# BTBD6 (BTB/POZ domain-containing protein 6) in Homo sapiens

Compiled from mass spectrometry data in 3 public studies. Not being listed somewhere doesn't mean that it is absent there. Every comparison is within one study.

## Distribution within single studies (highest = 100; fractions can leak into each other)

• COG-LL-402h cells 100, P30-OHKUBO cells 96, Kasumi-9 cells 90, Kasumi-2 cells 86, down to 697 cells 18

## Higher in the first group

• MLN4924 (2 µM, 6 h) vs DMSO, in human HEK293T cells: quantified only in MLN4924 6 h (n=3)
• MLN4924 (2 µM, 24 h) vs DMSO, in human HEK293T cells: quantified only in MLN4924 24 h (n=3)

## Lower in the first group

• doxycycline-induced SPG7 E409Q vs uninduced (DMSO), in human HEK cells with inducible His-tagged SPG7: 1.6× (n=5)